Title: Os07g0613200, Os07g0613200 protein, Oryza sativa [Q8GSE9]

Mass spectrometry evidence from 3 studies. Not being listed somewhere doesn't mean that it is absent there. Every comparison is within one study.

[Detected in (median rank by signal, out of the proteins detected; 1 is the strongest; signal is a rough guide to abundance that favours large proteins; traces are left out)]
shoot (Oryza sativa with Rhizoctonia solani) [#1100 of 4300 (1 study)]
shoot [#1400 of 4300 (1 study)]
cultured cells [#1200 of 1900 (1 study)]
leaf [#3100 of 6200 (1 study)]

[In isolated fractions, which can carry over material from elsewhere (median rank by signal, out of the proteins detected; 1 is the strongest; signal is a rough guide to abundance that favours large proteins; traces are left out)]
shoot, extracellular vesicles [#410 of 3900 (1 study)]
shoot, extracellular vesicles (Oryza sativa with Rhizoctonia solani) [#390 of 3300 (1 study)]